## SERINC3 – Serine incorporator 3 in Sus scrofa

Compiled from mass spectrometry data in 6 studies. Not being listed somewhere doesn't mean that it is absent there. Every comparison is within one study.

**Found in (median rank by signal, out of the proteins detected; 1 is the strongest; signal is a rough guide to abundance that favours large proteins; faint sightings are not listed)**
pituitary gland: #1800 of 6400 (1 study)
anterior pituitary cells: #3300 of 6400 (1 study)
caudate nucleus: #3100 of 5100 (1 study)
pancreas: #4300 of 6900 (1 study)

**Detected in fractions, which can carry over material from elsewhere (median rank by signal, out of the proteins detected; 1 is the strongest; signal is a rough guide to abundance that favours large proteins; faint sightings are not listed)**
seminal plasma, extracellular vesicles: #520 of 1800 (1 study)
gastric parietal cells, tubulovesicles: #680 of 2400 (1 study)